Title: Dnah3 Dynein, axonemal, heavy chain 3, isoform D in Drosophila melanogaster

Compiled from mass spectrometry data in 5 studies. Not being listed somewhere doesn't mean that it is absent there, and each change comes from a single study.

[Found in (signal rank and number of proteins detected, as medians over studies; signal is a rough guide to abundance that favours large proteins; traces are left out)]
- testis [#1100 of 5700 (1 study)]
- whole body [#1900 of 4300 (2 studies, 610 to 3200)]

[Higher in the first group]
- salm knockdown vs wild type, in indirect flight muscles of adult Drosophila melanogaster: 1.8× (n=2)
- POLγ exonuclease-deficient mtDNA mutator vs tamas wild-type control, in whole third instar Drosophila melanogaster larvae: 1.7× (n=4)